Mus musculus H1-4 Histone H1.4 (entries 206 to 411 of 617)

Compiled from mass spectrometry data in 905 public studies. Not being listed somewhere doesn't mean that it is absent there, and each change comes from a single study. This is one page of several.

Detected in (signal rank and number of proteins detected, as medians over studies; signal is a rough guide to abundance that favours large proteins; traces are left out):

- bone marrow inflammatory monocytes [no. 350 of 6700 (1 study)]
- KP-1 cells [no. 260 of 3600 (1 study)]
- alveolar macrophages [no. 280 of 4000 (1 study)]
- neural stem cells [no. 270 of 3600 (4 studies, 110 to 850)]
- distal colon [no. 350 of 6000 (1 study)]
- right atrium [no. 340 of 5500 (2 studies, 48 to 620)]
- skeletal muscle fibers [no. 150 of 1000 (2 studies, 100 to 190)]
- bone marrow-derived dendritic cells (Mus musculus with Murine coronavirus) [no. 230 of 2600 (1 study)]
- hippocampal CA pyramidal cell layer [no. 280 of 3800 (1 study)]
- immortalized bone marrow-derived macrophages [no. 310 of 4400 (5 studies, 17 to 2500)]
- Ba/F3 cells [no. 310 of 4300 (2 studies, 220 to 390)]
- humerus [no. 73 of 240 (1 study)]
- periodontal ligament [no. 100 of 500 (1 study)]
- CT26 cells [no. 220 of 2100 (1 study)]
- primary hepatocytes [no. 330 of 4900 (2 studies, 19 to 650)]
- cone photoreceptors [no. 160 of 1100 (1 study)]
- dentate gyrus granule cell layer [no. 300 of 3700 (1 study)]
- bone marrow-derived macrophages [no. 290 of 3600 (13 studies, middle half 110 to 740)]
- ovary [no. 420 of 6900 (2 studies, 170 to 660)]
- hippocampal neurons [no. 430 of 7300 (2 studies, 330 to 530)]
- heart [no. 300 of 3600 (33 studies, middle half 210 to 740)]
- rod photoreceptors [no. 170 of 1100 (1 study)]
- myeloid-derived suppressor cells [no. 95 of 340 (1 study)]
- pre-B cells [no. 280 of 3000 (2 studies, 120 to 450)]
- back skin [no. 310 of 3600 (1 study)]
- type II pneumocytes [no. 210 of 1600 (1 study)]
- ventral mesencephalon [no. 200 of 1500 (1 study)]
- BV-2 cells [no. 420 of 6200 (3 studies, 25 to 660)]
- liver sinusoidal endothelial cells [no. 440 of 6500 (1 study)]
- CLU177 cells [no. 350 of 4100 (1 study)]
- left atrium [no. 390 of 5300 (2 studies, 60 to 730)]
- somites [no. 470 of 7500 (1 study)]
- cortical GFP-negative cells [no. 340 of 3900 (2 studies, 91 to 600)]
- bronchoalveolar lavage fluid [no. 240 of 1900 (2 studies, 170 to 300)]
- forebrain [no. 390 of 4700 (2 studies, 220 to 550)]
- saliva [no. 300 of 2700 (1 study)]
- MutuDC cells [no. 460 of 6400 (1 study)]
- cornea [no. 170 of 880 (1 study)]
- testis [no. 390 of 4400 (8 studies, middle half 210 to 960)]
- gastrocnemius muscle [no. 310 of 2700 (7 studies, 240 to 510)]
- monocytic MDSCs [no. 260 of 1900 (1 study)]
- small mesenteric artery [no. 200 of 1100 (1 study)]
- jejunum [no. 410 of 4500 (4 studies, 51 to 2400)]
- colon epithelium (Mus musculus with Citrobacter rodentium) [no. 490 of 6300 (1 study)]
- right ventricle [no. 430 of 4800 (4 studies, 180 to 820)]
- motor cortex [no. 290 of 2100 (1 study)]
- brainstem [no. 450 of 5000 (2 studies, 110 to 790)]
- cochlea [no. 230 of 1300 (1 study)]
- renal proximal tubule cells [no. 290 of 2000 (1 study)]
- muscle satellite cells [no. 340 of 2700 (1 study)]
- oral lavage [no. 94 of 200 (1 study)]
- blood progenitor cells [no. 600 of 8300 (1 study)]
- hypothalamus [no. 420 of 3900 (9 studies, middle half 220 to 740)]
- cerebral cortex [no. 450 of 4500 (15 studies, middle half 280 to 840)]
- Purkinje cells [no. 340 of 2600 (1 study)]
- striatum [no. 480 of 4900 (10 studies, middle half 220 to 670)]
- blastocyst [no. 450 of 4200 (5 studies, 160 to 880)]
- aortic arch [no. 310 of 1900 (2 studies, 21 to 600)]
- tear fluid [no. 260 of 1300 (2 studies)]
- left ventricle [no. 480 of 4600 (7 studies, 120 to 960)]
- T cells [no. 520 of 5100 (4 studies, 7 to 1600)]
- astrocytes [no. 600 of 6800 (2 studies, 25 to 1200)]
- quadriceps muscle [no. 410 of 3100 (3 studies, 220 to 760)]
- feces (microbial community with Mus musculus) [no. 130 of 310 (1 study)]
- mixed forebrain culture [no. 430 of 3300 (1 study)]
- brain [no. 520 of 5000 (45 studies, middle half 160 to 1300)]
- thalamus [no. 540 of 5200 (2 studies, 510 to 580)]
- pulmonary artery smooth muscle cells [no. 360 of 2200 (1 study)]
- reprogrammed hepatocytes [no. 480 of 3800 (1 study)]
- gastruloids [no. 560 of 5000 (1 study)]
- spleen T cells [no. 470 of 3300 (1 study)]
- spermatogonia [no. 560 of 4600 (1 study)]
- KPK cells [no. 500 of 3700 (1 study)]
- hippocampus [no. 540 of 4200 (40 studies, middle half 250 to 1000)]
- tibialis anterior muscle [no. 380 of 2000 (3 studies, 120 to 400)]
- E0771 cells [no. 670 of 6000 (1 study)]
- muscle [no. 530 of 3500 (2 studies, 400 to 660)]
- synovial fluid [no. 410 of 2000 (1 study)]
- PMJ2-R cells [no. 180 of 370 (1 study)]
- extensor digitorum longus muscle [no. 560 of 3400 (2 studies, 160 to 950)]
- lymph node fibroblastic reticular cells [no. 540 of 2800 (1 study)]
- alveolar type 2 cells [no. 640 of 3700 (1 study)]
- heart left ventricle [no. 540 of 2500 (8 studies, middle half 460 to 720)]
- B16-F10 cells [no. 910 of 7400 (1 study)]
- cornea (Mus musculus with Homo sapiens) [no. 310 of 830 (1 study)]
- C2C12 myoblasts [no. 450 of 1700 (1 study)]
- Th2 cells [no. 930 of 7200 (2 studies, 23 to 1800)]
- morula [no. 720 of 4300 (2 studies, 640 to 810)]
- lymph node T cells [no. 930 of 7000 (1 study)]
- cortical neurons (Mus musculus with West Nile virus) [no. 780 of 4800 (1 study)]
- hippocampal slice culture [no. 470 of 1700 (1 study)]
- mammary tumor cells [no. 620 of 2700 (1 study)]
- calvarial osteoblasts [no. 840 of 4800 (1 study)]
- lung tumor [no. 860 of 5000 (2 studies, 270 to 1500)]
- pericytes [no. 890 of 5000 (1 study)]
- NCU10K cells [no. 800 of 3600 (1 study)]
- NSC-34 cells [no. 1100 of 6300 (1 study)]
- small cell lung cancer cells [no. 1100 of 5700 (1 study)]
- sperm [no. 930 of 4200 (3 studies, 120 to 1700)]
- caudate putamen [no. 570 of 1500 (1 study)]
- round spermatids [no. 1100 of 5200 (1 study)]
- cerebrospinal fluid [no. 790 of 2800 (1 study)]
- blood plasma [no. 750 of 2400 (1 study)]
- nucleus accumbens [no. 640 of 1700 (4 studies, 370 to 2900)]
- cortico-hippocampal neurons [no. 990 of 4000 (1 study)]
- LLC cells [no. 1200 of 5500 (1 study)]
- seminal vesicle [no. 390 of 560 (1 study)]
- medial forebrain bundle [no. 640 of 1500 (1 study)]
- cardiomyocytes [no. 710 of 1800 (3 studies, 260 to 1800)]
- activated T cells [no. 800 of 2300 (1 study)]
- B16 cells [no. 1300 of 5600 (1 study)]
- olfactory bulb [no. 1200 of 5200 (2 studies, 66 to 2400)]
- triceps brachii muscle [no. 770 of 2000 (1 study)]
- pancreatic ductal adenocarcinoma xenograft (Homo sapiens with Mus musculus) [no. 920 of 2800 (1 study)]
- iKras PDAC cells [no. 1300 of 5100 (1 study)]
- spinal cord neural stem cells [no. 1300 of 5400 (1 study)]
- ventral tegmental area [no. 1100 of 3200 (1 study)]
- cortex [no. 1400 of 5400 (2 studies, 700 to 2000)]
- intestinal crypt (Paneth cell-enriched) [no. 590 of 1000 (1 study)]
- flexor digitorum brevis muscle [no. 770 of 1700 (1 study)]
- lacrimal gland [no. 720 of 1500 (1 study)]
- intestinal villus [no. 620 of 1000 (1 study)]
- intestinal smooth muscle [no. 610 of 960 (1 study)]
- dorsal root ganglion macrophages [no. 850 of 1900 (1 study)]
- cecal contents (microbial community with Mus musculus) [no. 890 of 1800 (1 study)]
- embryo head [no. 1800 of 7400 (1 study)]
- 8-cell embryo [no. 1400 of 3900 (2 studies, 1300 to 1500)]
- hippocampal graft (Homo sapiens with Mus musculus) [no. 2100 of 7600 (1 study)]
- prefrontal cortex [no. 1800 of 5600 (4 studies, 420 to 3000)]
- MH22a cells [no. 1900 of 6300 (1 study)]
- frontal cortex [no. 1800 of 5400 (2 studies, 200 to 3400)]
- cerebral microvessels [no. 1200 of 2300 (1 study)]
- embryo [no. 1900 of 5400 (2 studies, 340 to 3400)]
- heart infarct border zone [no. 1600 of 2900 (1 study)]
- diaphragm [no. 2300 of 6100 (1 study)]
- medial prefrontal cortex [no. 1500 of 2400 (1 study)]
- podocytes [no. 2300 of 5500 (2 studies, 39 to 4600)]
- neocortex [no. 2300 of 5100 (1 study)]
- N9 microglia [no. 2800 of 6300 (1 study)]
- cortical astrocytes [no. 2900 of 6500 (1 study)]
- oocytes [no. 2200 of 3600 (3 studies, 780 to 2600)]
- ML-1 cells [no. 3200 of 7000 (1 study)]

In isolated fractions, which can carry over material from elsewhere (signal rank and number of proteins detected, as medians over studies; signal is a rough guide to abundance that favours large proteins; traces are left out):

- C2C12 cells, nucleus [no. 7 of 5800 (1 study)]
- pluripotent stem cells, chromatin [no. 12 of 5600 (1 study)]
- leptotene/zygotene spermatocytes, chromatin [no. 7 of 1700 (1 study)]
- forebrain excitatory neurons, nucleus [no. 8 of 2100 (1 study)]
- retina outer nuclear layer, outer nuclear layer [no. 16 of 3200 (1 study)]
- Neuro-2a cells, insoluble fraction [no. 9 of 800 (1 study)]
- 4T1 cells, small extracellular vesicles [no. 20 of 3300 (2 studies, 16 to 25)]
- embryonic stem cells, acid-extracted histones [no. 13 of 1200 (1 study)]
- embryonic stem cells, chromatin [no. 24 of 3400 (6 studies, 5 to 220)]
- brain microvessels, microvascular fragments [no. 41 of 9100 (1 study)]
- bone marrow, membranes [no. 40 of 8500 (1 study)]
- GT1-7 cells, mitochondria [no. 27 of 3400 (1 study)]
- RAW264.7 cells, exosomes [no. 14 of 790 (1 study)]
- primary hepatocytes, culture medium [no. 28 of 2900 (1 study)]
- K7M2 cells, extracellular vesicles [no. 17 of 700 (1 study)]
- bone marrow, cytoplasm [no. 69 of 7300 (1 study)]
- dental epithelium, nucleus [no. 37 of 2000 (1 study)]
- liver, post-nuclear supernatant [no. 52 of 3800 (1 study)]
- RAW264.7 cells, extracellular vesicles [no. 26 of 930 (1 study)]
- early differentiated embryonic stem cells, chromatin [no. 58 of 4200 (1 study)]
- RAW264.7 osteoclast-like cells, extracellular vesicles [no. 28 of 610 (1 study)]
- brain, pericentric heterochromatin [no. 63 of 2800 (1 study)]
- tail tendon, soluble fraction [no. 62 of 2600 (1 study)]
- tail tendon, high salt/SDS extract [no. 42 of 1100 (1 study)]
- liver, pericentric heterochromatin [no. 62 of 2100 (1 study)]
- liver, nuclear extract [no. 120 of 6500 (1 study)]
- kidney, nuclear extract [no. 130 of 7200 (1 study)]
- bone marrow neutrophils, neutrophil extracellular traps [no. 110 of 4600 (1 study)]
- pancreas, extracellular matrix-enriched fraction [no. 57 of 1200 (1 study)]
- stem cells, chromatin [no. 110 of 4300 (1 study)]
- iKras PDAC cells, OOPS organic phase [no. 89 of 2600 (1 study)]
- liver, membranes [no. 110 of 3500 (1 study)]
- spinal cord, insoluble fraction [no. 130 of 3800 (1 study)]
- MC3T3-E1 cells, matrix vesicles [no. 85 of 1600 (1 study)]
- brown adipocytes, mitochondria [no. 120 of 3200 (1 study)]
- pancreatic ductal adenocarcinoma cells, integrin adhesion complexes [no. 44 of 420 (1 study)]
- pachytene/diplotene/diakinesis spermatocytes, chromatin [no. 97 of 2000 (1 study)]
- bone marrow neutrophils, neutrophil extracellular traps (Mus musculus with SFTS virus) [no. 150 of 4200 (1 study)]
- splenic dendritic cells, plasma membrane [no. 91 of 1400 (1 study)]
- MIN6 cells, extracellular vesicles [no. 81 of 1100 (1 study)]
- cancer-associated fibroblasts, culture medium [no. 150 of 3400 (1 study)]
- sciatic nerve, myelin [no. 80 of 1000 (1 study)]
- lung, nuclear extract [no. 220 of 7400 (1 study)]
- epiblast stem cells, chromatin [no. 160 of 4000 (1 study)]
- heart, decellularized extracellular matrix [no. 140 of 2600 (1 study)]
- cultured cancer cell lines, extracellular vesicles [no. 120 of 1400 (1 study)]
- GT1-7 cells, light organelle pellet [no. 190 of 3500 (1 study)]
- primary neurons, culture medium [no. 70 of 450 (2 studies, 19 to 120)]
- induced regulatory T cells, cell surface [no. 160 of 2400 (1 study)]
- skeletal muscle, insoluble fraction [no. 150 of 1800 (1 study)]
- bone marrow c-Kit+ cells, culture medium [no. 120 of 1000 (1 study)]
- frontal cortex, synaptosomes [no. 200 of 3000 (1 study)]
- C2C12 cells, cytoplasm [no. 300 of 6900 (1 study)]
- retina photoreceptor segments, photoreceptor segments [no. 210 of 3000 (1 study)]
- macrophages, ribosomes [no. 160 of 1400 (1 study)]
- 3T3-J2 fibroblasts, culture medium [no. 140 of 1100 (1 study)]
- heart left ventricle, soluble fraction [no. 260 of 3800 (1 study)]
- gonadal white adipocytes, culture medium [no. 360 of 6900 (1 study)]
- splenic dendritic cells, intracellular compartment [no. 170 of 1500 (1 study)]
- forebrain, ribosome-enriched fraction [no. 94 of 400 (1 study)]
- bone marrow-derived dendritic cells, phagosomes [no. 250 of 2300 (1 study)]
- lung, insoluble fraction [no. 250 of 2000 (1 study)]
- skeletal muscle, soluble fraction [no. 320 of 3100 (1 study)]
- skeletal muscle, myofibrillar fraction [no. 190 of 1100 (1 study)]